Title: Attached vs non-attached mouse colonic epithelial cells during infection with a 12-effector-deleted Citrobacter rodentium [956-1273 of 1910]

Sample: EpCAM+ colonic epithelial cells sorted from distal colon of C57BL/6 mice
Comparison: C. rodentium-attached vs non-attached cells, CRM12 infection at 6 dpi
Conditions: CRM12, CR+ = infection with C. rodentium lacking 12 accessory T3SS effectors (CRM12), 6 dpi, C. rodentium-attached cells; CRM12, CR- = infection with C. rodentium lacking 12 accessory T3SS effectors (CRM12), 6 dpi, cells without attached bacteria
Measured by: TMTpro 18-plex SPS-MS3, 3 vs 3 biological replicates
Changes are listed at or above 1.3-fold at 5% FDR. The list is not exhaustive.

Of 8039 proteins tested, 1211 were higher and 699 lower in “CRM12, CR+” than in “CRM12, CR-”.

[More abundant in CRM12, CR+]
ROD_50771, Putative exported protein — 3.6x, 3/3 agree, q=0.03
tolC, Outer membrane protein TolC — 3.6x, 3/3 agree, q=0.02
trpC, Multifunctional fusion protein — 3.6x, 2/2 agree, q=0.03
ROD_20371, Putative membrane protein — 3.6x, 3/3 agree, q=0.02
vacJ, Lipoprotein — 3.6x, 3/3 agree, q=0.03
ROD_05441, Protein QmcA — 3.6x, 3/3 agree, q=0.02
gyrB, DNA gyrase subunit B — 3.6x, 3/3 agree, q=0.02
oppA, Oligopeptide ABC transporter, substrate-binding protein — 3.6x, 3/3 agree, q=0.02
ompT, Protease 7 — 3.6x, 3/3 agree, q=0.02
sucC, Succinate--CoA ligase — 3.6x, 3/3 agree, q=0.02
purM, Phosphoribosylformylglycinamidine cyclo-ligase — 3.6x, 3/3 agree, q=0.02
fbp, Fructose-1,6-bisphosphatase class 1 — 3.6x, 3/3 agree, q=0.02
rplS, 50S ribosomal protein L19 — 3.6x, 3/3 agree, q=0.02
ROD_41311, Putative DNA binding protein — 3.6x, 3/3 agree, q=0.02
murA, UDP-N-acetylglucosamine 1-carboxyvinyltransferase — 3.6x, 3/3 agree, q=0.02
glnH, Glutamine ABC transporter, substrate-binding protein — 3.6x, 3/3 agree, q=0.03
asnS, Asparagine--tRNA ligase — 3.6x, 3/3 agree, q=0.02
tsf, Elongation factor Ts — 3.6x, 3/3 agree, q=0.02
acpP, Acyl carrier protein — 3.6x, 3/3 agree, q=0.04
ROD_35981, Putative adenylate cyclase — 3.6x, 3/3 agree, q=0.02
ubiE, Ubiquinone/menaquinone biosynthesis C-methyltransferase UbiE — 3.6x, 3/3 agree, q=0.02
asd, Aspartate-semialdehyde dehydrogenase — 3.6x, 3/3 agree, q=0.04
thiJ, 4-methyl-5(B-hydroxyethyl)-thiazole monophosphate biosynthesis protein — 3.6x, 3/3 agree, q=0.02
clpX, ATP-dependent Clp protease ATP-binding subunit ClpX — 3.6x, 3/3 agree, q=0.03
ilvG, Acetolactate synthase — 3.5x, 3/3 agree, q=0.02
ndk, Nucleoside diphosphate kinase — 3.5x, 3/3 agree, q=0.02
rluC, Pseudouridine synthase — 3.5x, 3/3 agree, q=0.02
sufB, Component of SufB-SufC-SufD cysteine desulfurase activator complex — 3.5x, 3/3 agree, q=0.02
ddlB, D-alanine--D-alanine ligase — 3.5x, 3/3 agree, q=0.02
ftsY, Signal recognition particle receptor FtsY — 3.5x, 3/3 agree, q=0.02
fabB, 3-oxoacyl-[acyl-carrier-protein] synthase I — 3.5x, 3/3 agree, q=0.02
sitB, Iron ABC transporter, ATP-binding protein — 3.5x, 3/3 agree, q=0.02
pyrD, Dihydroorotate dehydrogenase (quinone) — 3.5x, 3/3 agree, q=0.02
lolA, Outer-membrane lipoprotein carrier protein — 3.5x, 3/3 agree, q=0.04
hisA, 1-(5-phosphoribosyl)-5-[(5-phosphoribosylamino)methylideneamino] imidazole-4-carboxamide isomerase — 3.5x, 3/3 agree, q=0.04
Tns1, Tensin-1 from Mus musculus — 3.5x, 3/3 agree, q=0.02
accC, Biotin carboxylase — 3.5x, 3/3 agree, q=0.03
dsbC, Thiol:disulfide interchange protein — 3.5x, 3/3 agree, q=0.03
mnmC, tRNA 5-methylaminomethyl-2-thiouridine biosynthesis bifunctional protein MnmC — 3.5x, 3/3 agree, q=0.03
gltL, Glutamate/aspartate ABC transporter, ATP-binding protein — 3.5x, 3/3 agree, q=0.04
mutS, DNA mismatch repair protein MutS — 3.5x, 3/3 agree, q=0.02
sufA, Fe-S cluster assembly protein — 3.5x, 3/3 agree, q=0.02
hisC, Histidinol-phosphate aminotransferase — 3.5x, 3/3 agree, q=0.02
yodA, Putative metal-binding protein — 3.5x, 2/2 agree, q=0.02
ettA, Energy-dependent translational throttle protein EttA — 3.5x, 3/3 agree, q=0.02
ROD_15771, Possible exported protein — 3.5x, 3/3 agree, q=0.03
proA, Gamma-glutamyl phosphate reductase — 3.5x, 3/3 agree, q=0.04
upp, Uracil phosphoribosyltransferase — 3.5x, 3/3 agree, q=0.02
ROD_18361, Putative hydrolase — 3.5x, 3/3 agree, q=0.02
pckA, Phosphoenolpyruvate carboxykinase (ATP) — 3.5x, 3/3 agree, q=0.03
dppF, Dipeptide ABC transporter, ATP-binding protein — 3.5x, 3/3 agree, q=0.02
fumA, Fumarate hydratase class I — 3.5x, 3/3 agree, q=0.03
aroF, Phospho-2-dehydro-3-deoxyheptonate aldolase — 3.5x, 3/3 agree, q=0.03
kdgR, IclR-family transcriptional regulator — 3.5x, 3/3 agree, q=0.03
ROD_35531, Putative short chain dehydrogenase — 3.5x, 3/3 agree, q=0.04
ROD_08441, Putative glutathione S-transferase — 3.5x, 3/3 agree, q=0.02
glnS, Glutamine--tRNA ligase — 3.5x, 3/3 agree, q=0.02
ROD_14861, Selenoprotein YdfZ — 3.5x, 3/3 agree, q=0.04
ispH, 4-hydroxy-3-methylbut-2-enyl diphosphate reductase — 3.5x, 3/3 agree, q=0.03
leuS, Leucine--tRNA ligase — 3.5x, 3/3 agree, q=0.02
metB, Cystathionine gamma-synthase — 3.5x, 3/3 agree, q=0.02
purC, Phosphoribosylaminoimidazole-succinocarboxamide synthase — 3.5x, 3/3 agree, q=0.02
dnaE, DNA polymerase III subunit alpha — 3.5x, 3/3 agree, q=0.02
espD, T3SS translocator protein EspD — 3.5x, 3/3 agree, q=0.05
engD, Ribosome-binding ATPase YchF — 3.5x, 3/3 agree, q=0.04
ROD_30121, T3SS component — 3.4x, 3/3 agree, q=0.02
dnaN, Beta sliding clamp — 3.4x, 3/3 agree, q=0.02
Slc10a2, Ileal sodium/bile acid cotransporter from Mus musculus — 3.4x, 3/3 agree, q=0.02
gltX, Glutamate--tRNA ligase — 3.4x, 3/3 agree, q=0.03
rnc, Ribonuclease 3 — 3.4x, 3/3 agree, q=0.03
dsbA, Thiol:disulfide interchange protein — 3.4x, 3/3 agree, q=0.03
ileS, Isoleucine--tRNA ligase — 3.4x, 3/3 agree, q=0.03
Fbln2, Fibulin-2 from Mus musculus — 3.4x, 3/3 agree, q=0.02
ROD_15811, Putative zinc-binding dehydrogenase — 3.4x, 3/3 agree, q=0.03
ltaE, Low specificity L-threonine aldolase — 3.4x, 3/3 agree, q=0.02
Actc1, Actin, alpha cardiac muscle 1 from Mus musculus — 3.4x, 3/3 agree, q=0.02
spy, Spheroplast protein Y — 3.4x, 3/3 agree, q=0.05
bcp, Thioredoxin peroxidase — 3.4x, 3/3 agree, q=0.02
aroK, Shikimate kinase 1 — 3.4x, 3/3 agree, q=0.03
ROD_29971, T3SS component — 3.4x, 3/3 agree, q=0.02
metF, Methylenetetrahydrofolate reductase — 3.4x, 3/3 agree, q=0.03
ppsA, Phosphoenolpyruvate synthase — 3.4x, 3/3 agree, q=0.02
ssuD1, Alkanesulfonate monooxygenase — 3.4x, 3/3 agree, q=0.02
ftnA, Ferritin — 3.4x, 3/3 agree, q=0.02
mtlA, PTS system mannitol-specific EIICBA component — 3.4x, 3/3 agree, q=0.03
ROD_47891, Putative membrane protein — 3.4x, 3/3 agree, q=0.02
atpG, ATP synthase gamma chain — 3.4x, 3/3 agree, q=0.02
guaB, Inosine-5'-monophosphate dehydrogenase — 3.4x, 3/3 agree, q=0.03
rplV, 50S ribosomal protein L22 — 3.4x, 3/3 agree, q=0.03
cesD2, T3SS chaperone CesD2 — 3.4x, 3/3 agree, q=0.02
cutF, Copper homeostasis protein (Lipoprotein nlpE) — 3.4x, 3/3 agree, q=0.02
hslS, Small heat shock protein IbpB — 3.4x, 3/3 agree, q=0.03
ROD_04751, UPF0234 protein ROD_04751 — 3.4x, 3/3 agree, q=0.03
pepT, Peptidase T — 3.4x, 3/3 agree, q=0.02
tpiA, Triosephosphate isomerase — 3.4x, 3/3 agree, q=0.02
cysA, Sulphate ABC transporter, ATP-binding protein — 3.4x, 3/3 agree, q=0.02
rlmF, Ribosomal RNA large subunit methyltransferase F — 3.3x, 2/2 agree, q=0.03
nuoB, NADH-quinone oxidoreductase subunit B — 3.3x, 3/3 agree, q=0.02
ROD_04891, Putative exported protein — 3.3x, 3/3 agree, q=0.02
rplX, 50S ribosomal protein L24 — 3.3x, 3/3 agree, q=0.03
ROD_27941, Putative aminotransferase — 3.3x, 3/3 agree, q=0.02
Cav1, Caveolin-1 from Mus musculus — 3.3x, 3/3 agree, q=0.02
talB, Transaldolase — 3.3x, 3/3 agree, q=0.03
rnr, Ribonuclease R — 3.3x, 3/3 agree, q=0.02
ssuA, Putative aliphatic sulfonates ABC transporter,substrate-binding protein — 3.3x, 3/3 agree, q=0.02
iclR, Acetate operon repressor — 3.3x, 2/2 agree, q=0.02
ispB, Octaprenyl-diphosphate synthase — 3.3x, 3/3 agree, q=0.03
ROD_p321, Conserved hypothetical plasmid protein — 3.3x, 3/3 agree, q=0.03
asnA, Aspartate--ammonia ligase — 3.3x, 3/3 agree, q=0.03
ompW, Outer membrane protein W — 3.3x, 3/3 agree, q=0.02
sufC, ABC transport ATP-binding protein (Component of SufBCD complex) — 3.3x, 3/3 agree, q=0.02
prc, Tail-specific protease — 3.3x, 3/3 agree, q=0.02
argD, Acetylornithine/succinyldiaminopimelate aminotransferase — 3.3x, 3/3 agree, q=0.03
Cnn1, Calponin-1 from Mus musculus — 3.3x, 3/3 agree, q=0.02
cysS, Cysteine--tRNA ligase — 3.3x, 3/3 agree, q=0.02
ffh, Signal recognition particle protein — 3.3x, 3/3 agree, q=0.02
Efemp1, EGF-containing fibulin-like extracellular matrix protein 1 from Mus musculus — 3.3x, 3/3 agree, q=0.02
ndpA, Nucleoid-associated protein ROD_23171 — 3.3x, 3/3 agree, q=0.02
rplW, 50S ribosomal protein L23 — 3.3x, 3/3 agree, q=0.04
rdgC, Recombination-associated protein RdgC — 3.3x, 3/3 agree, q=0.02
ROD_p2161, DUF2726 domain-containing protein — 3.3x, 3/3 agree, q=0.03
rpmE, 50S ribosomal protein L31 — 3.3x, 3/3 agree, q=0.03
gpmI, 2,3-bisphosphoglycerate-independent phosphoglycerate mutase — 3.3x, 3/3 agree, q=0.03
nrdF, Ribonucleoside-diphosphate reductase subunit beta — 3.3x, 3/3 agree, q=0.03
rlmN, Dual-specificity RNA methyltransferase RlmN — 3.3x, 2/2 agree, q=0.04
F2, Prothrombin from Mus musculus — 3.3x, 3/3 agree, q=0.02
sbp, Sulfate-binding protein (Sulfate starvation-induced protein 2) — 3.3x, 3/3 agree, q=0.03
rfbC, dTDP-4-dehydrorhamnose 3,5-epimerase — 3.3x, 3/3 agree, q=0.02
serC, Phosphoserine aminotransferase — 3.3x, 3/3 agree, q=0.02
exbB, Biopolymer transport protein ExbB — 3.3x, 3/3 agree, q=0.03
gldA, Glycerol dehydrogenase — 3.3x, 3/3 agree, q=0.03
nusB, Transcription antitermination protein NusB — 3.3x, 3/3 agree, q=0.02
rpmC, 50S ribosomal protein L29 — 3.3x, 3/3 agree, q=0.03
ROD_41031, Hemolysin — 3.2x, 3/3 agree, q=0.02
Dcn, Decorin from Mus musculus — 3.2x, 3/3 agree, q=0.02
Ccn1, CCN family member 1 from Mus musculus — 3.2x, 3/3 agree, q=0.02
rpsB, 30S ribosomal protein S2 — 3.2x, 3/3 agree, q=0.02
rps16, 30S ribosomal protein S16 — 3.2x, 3/3 agree, q=0.04
murQ, N-acetylmuramic acid 6-phosphate etherase — 3.2x, 3/3 agree, q=0.04
metJ, Met repressor — 3.2x, 3/3 agree, q=0.03
cyoB, Cytochrome bo(3) ubiquinol oxidase subunit 1 — 3.2x, 3/3 agree, q=0.02
speB, Agmatinase — 3.2x, 3/3 agree, q=0.02
purD, Phosphoribosylamine--glycine ligase — 3.2x, 3/3 agree, q=0.05
eco, Ecotin — 3.2x, 3/3 agree, q=0.03
ROD_11651, Putative nucleotide-binding protein — 3.2x, 3/3 agree, q=0.02
sppA, Protease 4 — 3.2x, 3/3 agree, q=0.02
htpX, Protease HtpX — 3.2x, 3/3 agree, q=0.02
iciA, HTH-type transcriptional regulator ArgP — 3.2x, 3/3 agree, q=0.03
entE, Enterobactin synthetase component E — 3.2x, 3/3 agree, q=0.02
rpmA, 50S ribosomal protein L27 — 3.2x, 3/3 agree, q=0.02
tolQ, Tol-Pal system protein TolQ — 3.2x, 3/3 agree, q=0.02
livJ, Leu/ile/val ABC transporter, substrate-binding protein — 3.2x, 3/3 agree, q=0.04
yedD, Putative lipoprotein — 3.2x, 3/3 agree, q=0.02
minE, Cell division topological specificity factor — 3.2x, 3/3 agree, q=0.03
ihfB, Integration host factor subunit beta — 3.2x, 3/3 agree, q=0.02
nusA, Transcription termination/antitermination protein NusA — 3.2x, 3/3 agree, q=0.02
Fbln1, Fibulin-1 from Mus musculus — 3.2x, 3/3 agree, q=0.02
xthA, Exodeoxyribonuclease III — 3.2x, 3/3 agree, q=0.04
nuoA, NADH-quinone oxidoreductase subunit A — 3.2x, 3/3 agree, q=0.02

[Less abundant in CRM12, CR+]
Rbm28, RNA-binding protein 28 — 1.4x, 3/3 agree, q=0.02
Pes1, Pescadillo homolog — 1.4x, 3/3 agree, q=0.03
Rpl29, Large ribosomal subunit protein eL29 — 1.4x, 3/3 agree, q=0.02
Stat2, Signal transducer and activator of transcription 2 — 1.4x, 3/3 agree, q=0.04
St13, Hsc70-interacting protein — 1.4x, 3/3 agree, q=0.02
Wdr91, WD repeat-containing protein 91 — 1.4x, 3/3 agree, q=0.03
Armc6, Armadillo repeat-containing protein 6 — 1.4x, 3/3 agree, q=0.02
Pfdn2, Prefoldin subunit 2 — 1.4x, 3/3 agree, q=0.02
Fads2, Acyl-CoA 6-desaturase — 1.4x, 3/3 agree, q=0.03
Acss2, Acetyl-coenzyme A synthetase, cytoplasmic — 1.4x, 3/3 agree, q=0.02
Ranbp1, Ran-specific GTPase-activating protein — 1.4x, 3/3 agree, q=0.03
Rrp1b, Ribosomal RNA processing protein 1 homolog B — 1.4x, 3/3 agree, q=0.02
Hnrnph2, Heterogeneous nuclear ribonucleoprotein H2 — 1.4x, 3/3 agree, q=0.02
Ripk1, Receptor-interacting serine/threonine-protein kinase 1 — 1.4x, 3/3 agree, q=0.02
Nop9, Nucleolar protein 9 — 1.4x, 3/3 agree, q=0.02
Q9D937, Uncharacterized protein C11orf98 homolog — 1.4x, 3/3 agree, q=0.04
Srsf6, Serine/arginine-rich splicing factor 6 — 1.4x, 3/3 agree, q=0.02
Epb41, Protein 4.1 — 1.4x, 3/3 agree, q=0.02
Commd10, COMM domain-containing protein 10 — 1.4x, 3/3 agree, q=0.02
Grb2, Growth factor receptor-bound protein 2 — 1.4x, 3/3 agree, q=0.02
Sars1, Serine--tRNA ligase, cytoplasmic — 1.4x, 3/3 agree, q=0.02
Prpsap1, Phosphoribosyl pyrophosphate synthase-associated protein 1 — 1.4x, 3/3 agree, q=0.03
Noa1, Nitric oxide-associated protein 1 — 1.4x, 3/3 agree, q=0.02
Ppid, Peptidyl-prolyl cis-trans isomerase D — 1.4x, 3/3 agree, q=0.02
Ddx21, Nucleolar RNA helicase 2 — 1.4x, 3/3 agree, q=0.02
Slfn9, Schlafen family member 9 — 1.4x, 3/3 agree, q=0.03
Urah, 5-hydroxyisourate hydrolase — 1.4x, 3/3 agree, q=0.03
Cdc37, Hsp90 co-chaperone Cdc37 — 1.4x, 3/3 agree, q=0.02
Hnrnpa2b1, Heterogeneous nuclear ribonucleoproteins A2/B1 — 1.4x, 3/3 agree, q=0.02
Card10, Caspase recruitment domain-containing protein 10 — 1.4x, 3/3 agree, q=0.03
Rpa3, Replication protein A 14 kDa subunit — 1.4x, 3/3 agree, q=0.03
Cntrl, Centriolin — 1.4x, 3/3 agree, q=0.03
Gsdmd, Gasdermin-D — 1.4x, 3/3 agree, q=0.05
Brix1, Ribosome biogenesis protein BRX1 homolog — 1.4x, 3/3 agree, q=0.03
Atad5, ATPase family AAA domain-containing protein 5 — 1.4x, 3/3 agree, q=0.05
Mdc1, Mediator of DNA damage checkpoint protein 1 — 1.4x, 3/3 agree, q=0.02
Itpkc, Inositol-trisphosphate 3-kinase C — 1.4x, 3/3 agree, q=0.03
Eif4g2, Eukaryotic translation initiation factor 4 gamma 2 — 1.4x, 3/3 agree, q=0.04
Slc25a28, Mitoferrin-2 — 1.4x, 3/3 agree, q=0.04
Fcsk, L-fucose kinase — 1.4x, 3/3 agree, q=0.04
Exosc4, Exosome complex component RRP41 — 1.4x, 3/3 agree, q=0.02
Malsu1, Mitochondrial assembly of ribosomal large subunit protein 1 — 1.4x, 3/3 agree, q=0.03
Engase, Cytosolic endo-beta-N-acetylglucosaminidase — 1.4x, 3/3 agree, q=0.03
Kcnq1, Potassium voltage-gated channel subfamily KQT member 1 — 1.4x, 3/3 agree, q=0.03
Lpar6, Lysophosphatidic acid receptor 6 — 1.4x, 3/3 agree, q=0.03
Exosc8, Exosome complex component RRP43 — 1.4x, 3/3 agree, q=0.02
Cda, Cytidine deaminase — 1.4x, 3/3 agree, q=0.04
Ubqln4, Ubiquilin-4 — 1.4x, 3/3 agree, q=0.03
Xdh, Xanthine dehydrogenase/oxidase — 1.4x, 3/3 agree, q=0.03
Eif1b, Eukaryotic translation initiation factor 1b — 1.4x, 3/3 agree, q=0.04
Urb1, Nucleolar pre-ribosomal-associated protein 1 — 1.4x, 3/3 agree, q=0.05
Blmh, Bleomycin hydrolase — 1.4x, 3/3 agree, q=0.02
Ipo5, Importin-5 — 1.4x, 3/3 agree, q=0.02
Ccdc6, Coiled-coil domain-containing protein 6 — 1.4x, 3/3 agree, q=0.02
Dnmt1, DNA (cytosine-5)-methyltransferase 1 — 1.4x, 3/3 agree, q=0.03
Vrk1, Serine/threonine-protein kinase VRK1 — 1.4x, 3/3 agree, q=0.02
Slc7a5, Large neutral amino acids transporter small subunit 1 — 1.4x, 3/3 agree, q=0.02
Rbm47, RNA-binding protein 47 — 1.4x, 3/3 agree, q=0.03
Ankrd46, Ankyrin repeat domain-containing protein 46 — 1.4x, 3/3 agree, q=0.02
Gipc2, PDZ domain-containing protein GIPC2 — 1.4x, 3/3 agree, q=0.04
Coq8a, Atypical kinase COQ8A, mitochondrial — 1.4x, 3/3 agree, q=0.03
Nsrp1, Nuclear speckle splicing regulatory protein 1 — 1.4x, 3/3 agree, q=0.04
Prkca, Protein kinase C alpha type — 1.4x, 3/3 agree, q=0.02
Slc19a1, Reduced folate transporter — 1.4x, 3/3 agree, q=0.02
Gmfb, Glia maturation factor beta — 1.4x, 3/3 agree, q=0.04
Kif20b, Kinesin-like protein KIF20B — 1.4x, 3/3 agree, q=0.02
Cstb, Cystatin-B — 1.4x, 3/3 agree, q=0.03
Eef1d, Elongation factor 1-delta — 1.4x, 3/3 agree, q=0.02
Utp3, Something about silencing protein 10 — 1.4x, 3/3 agree, q=0.04
Dnmt3a, DNA (cytosine-5)-methyltransferase 3A — 1.4x, 3/3 agree, q=0.02
Ecpas, Proteasome adapter and scaffold protein ECM29 — 1.4x, 3/3 agree, q=0.02
Casp7, Caspase-7 — 1.4x, 3/3 agree, q=0.02
Ubqln2, Ubiquilin-2 — 1.4x, 3/3 agree, q=0.02
Pepd, Xaa-Pro dipeptidase — 1.4x, 3/3 agree, q=0.04
Exosc3, Exosome complex component RRP40 — 1.4x, 3/3 agree, q=0.02
Txnl4a, Thioredoxin-like protein 4A — 1.4x, 3/3 agree, q=0.02
Utp4, U3 small nucleolar RNA-associated protein 4 homolog — 1.4x, 3/3 agree, q=0.04
Chmp1a, Charged multivesicular body protein 1a — 1.4x, 3/3 agree, q=0.02
Pgm1, Phosphoglucomutase-1 — 1.4x, 3/3 agree, q=0.02
Poldip3, Polymerase delta-interacting protein 3 — 1.4x, 3/3 agree, q=0.02
Bsdc1, BSD domain-containing protein 1 — 1.4x, 3/3 agree, q=0.05
Stambp, STAM-binding protein — 1.4x, 3/3 agree, q=0.02
Ufc1, Ubiquitin-fold modifier-conjugating enzyme 1 — 1.4x, 3/3 agree, q=0.03
Nck2, Cytoplasmic protein NCK2 — 1.4x, 3/3 agree, q=0.03
Apex1, DNA repair nuclease/redox regulator APEX1 — 1.4x, 3/3 agree, q=0.02
Prmt5, Protein arginine N-methyltransferase 5 — 1.4x, 3/3 agree, q=0.03
Cert1, Ceramide transfer protein — 1.4x, 3/3 agree, q=0.03
Psme3ip1, PSME3-interacting protein — 1.4x, 3/3 agree, q=0.04
Thnsl2, Threonine synthase-like 2 — 1.4x, 3/3 agree, q=0.04
Hnrnph1, Heterogeneous nuclear ribonucleoprotein H — 1.4x, 3/3 agree, q=0.02
Nkrf, NF-kappa-B-repressing factor — 1.4x, 3/3 agree, q=0.03
Kri1, Protein KRI1 homolog — 1.4x, 3/3 agree, q=0.02
Fam185a, Protein FAM185A — 1.4x, 3/3 agree, q=0.02
Prdx2, Peroxiredoxin-2 — 1.4x, 3/3 agree, q=0.02
Dynll1, Dynein light chain 1, cytoplasmic — 1.4x, 3/3 agree, q=0.02
Uqcc3, Ubiquinol-cytochrome-c reductase complex assembly factor 3 — 1.4x, 3/3 agree, q=0.03
Ddx31, ATP-dependent DNA helicase DDX31 — 1.4x, 3/3 agree, q=0.02
Ppia, Peptidyl-prolyl cis-trans isomerase A — 1.4x, 3/3 agree, q=0.02
Gpi, Glucose-6-phosphate isomerase — 1.4x, 3/3 agree, q=0.02
Cbr1, Carbonyl reductase [NADPH] 1 — 1.4x, 3/3 agree, q=0.02
Srsf3, Serine/arginine-rich splicing factor 3 — 1.4x, 3/3 agree, q=0.03
Tfb2m, Dimethyladenosine transferase 2, mitochondrial — 1.4x, 3/3 agree, q=0.02
Asl, Argininosuccinate lyase — 1.4x, 3/3 agree, q=0.02
Tial1, Nucleolysin TIAR — 1.4x, 3/3 agree, q=0.05
Ncapg2, Condensin-2 complex subunit G2 — 1.4x, 3/3 agree, q=0.03
Cep250, Centrosome-associated protein CEP250 — 1.4x, 3/3 agree, q=0.04
Exosc9, Exosome complex component RRP45 — 1.4x, 3/3 agree, q=0.02
Gda, Guanine deaminase — 1.4x, 3/3 agree, q=0.02
Rsl24d1, Probable ribosome biogenesis protein RLP24 — 1.4x, 3/3 agree, q=0.03
Gdi2, Rab GDP dissociation inhibitor beta — 1.4x, 3/3 agree, q=0.02
Pfdn6, Prefoldin subunit 6 — 1.4x, 3/3 agree, q=0.02
Ywhab, 14-3-3 protein beta/alpha — 1.4x, 3/3 agree, q=0.02
Arhgap11a, Rho GTPase-activating protein 11A — 1.4x, 3/3 agree, q=0.03
Nmt1, Glycylpeptide N-tetradecanoyltransferase 1 — 1.4x, 3/3 agree, q=0.03
Map3k2, Mitogen-activated protein kinase kinase kinase 2 — 1.4x, 3/3 agree, q=0.02
Exosc7, Exosome complex exonuclease RRP42 — 1.4x, 3/3 agree, q=0.02
Commd9, COMM domain-containing protein 9 — 1.4x, 3/3 agree, q=0.03
Parp4, Protein mono-ADP-ribosyltransferase PARP4 — 1.4x, 3/3 agree, q=0.02
Enpp1, Ectonucleotide pyrophosphatase/phosphodiesterase family member 1 — 1.4x, 3/3 agree, q=0.03
Cdv3, Protein CDV3 — 1.4x, 3/3 agree, q=0.04
Hnrnpab, Heterogeneous nuclear ribonucleoprotein A/B — 1.4x, 3/3 agree, q=0.02
Zdhhc15, Palmitoyltransferase ZDHHC15 — 1.3x, 3/3 agree, q=0.02
Pkm, Pyruvate kinase PKM — 1.3x, 3/3 agree, q=0.04
Srsf9, Serine/arginine-rich splicing factor 9 — 1.3x, 3/3 agree, q=0.02
Noxa1, NADPH oxidase activator 1 — 1.3x, 3/3 agree, q=0.02
Ppat, Amidophosphoribosyltransferase — 1.3x, 3/3 agree, q=0.03
Commd7, COMM domain-containing protein 7 — 1.3x, 3/3 agree, q=0.02
Esf1, ESF1 homolog — 1.3x, 3/3 agree, q=0.03
Rbm42, RNA-binding protein 42 — 1.3x, 3/3 agree, q=0.03
Ngrn, Neugrin — 1.3x, 3/3 agree, q=0.02
Zbp1, Z-DNA-binding protein 1 — 1.3x, 3/3 agree, q=0.02
Nkiras2, NF-kappa-B inhibitor-interacting Ras-like protein 2 — 1.3x, 3/3 agree, q=0.04
Epn1, Epsin-1 — 1.3x, 3/3 agree, q=0.02
Mlkl, Mixed lineage kinase domain-like protein — 1.3x, 3/3 agree, q=0.02
Srsf5, Serine/arginine-rich splicing factor 5 — 1.3x, 3/3 agree, q=0.02
Polrmt, DNA-directed RNA polymerase, mitochondrial — 1.3x, 3/3 agree, q=0.02
Lgals3bp, Galectin-3-binding protein — 1.3x, 3/3 agree, q=0.04
Pak1ip1, p21-activated protein kinase-interacting protein 1 — 1.3x, 3/3 agree, q=0.03
Cgas, Cyclic GMP-AMP synthase — 1.3x, 3/3 agree, q=0.04
Chmp3, Charged multivesicular body protein 3 — 1.3x, 3/3 agree, q=0.02
Ripk3, Receptor-interacting serine/threonine-protein kinase 3 — 1.3x, 3/3 agree, q=0.02
Bloc1s2, Biogenesis of lysosome-related organelles complex 1 subunit 2 — 1.3x, 3/3 agree, q=0.04
Cdk5, Cyclin-dependent kinase 5 — 1.3x, 3/3 agree, q=0.02
Bcr, Breakpoint cluster region protein — 1.3x, 3/3 agree, q=0.03
Pafah1b3, Platelet-activating factor acetylhydrolase IB subunit alpha1 — 1.3x, 3/3 agree, q=0.02
Srbd1, S1 RNA-binding domain-containing protein 1 — 1.3x, 3/3 agree, q=0.02
Rnaset2a, Ribonuclease T2-A — 1.3x, 3/3 agree, q=0.03
Dpp3, Dipeptidyl peptidase 3 — 1.3x, 3/3 agree, q=0.02
Jmjd8, JmjC domain-containing protein 8 — 1.3x, 3/3 agree, q=0.03
Mgme1, Mitochondrial genome maintenance exonuclease 1 — 1.3x, 3/3 agree, q=0.02
Lyar, Cell growth-regulating nucleolar protein — 1.3x, 3/3 agree, q=0.03
Ywhah, 14-3-3 protein eta — 1.3x, 3/3 agree, q=0.02
Ldha, L-lactate dehydrogenase A chain — 1.3x, 3/3 agree, q=0.02
Napepld, N-acyl-phosphatidylethanolamine-hydrolyzing phospholipase D — 1.3x, 3/3 agree, q=0.04
Cnbp, CCHC-type zinc finger nucleic acid binding protein — 1.3x, 3/3 agree, q=0.03
Ncapd2, Condensin complex subunit 1 — 1.3x, 3/3 agree, q=0.03
Bcl2l14, Apoptosis facilitator Bcl-2-like protein 14 — 1.3x, 3/3 agree, q=0.04
Tfrc, Transferrin receptor protein 1 — 1.3x, 3/3 agree, q=0.02
Traf6, TNF receptor-associated factor 6 — 1.3x, 3/3 agree, q=0.03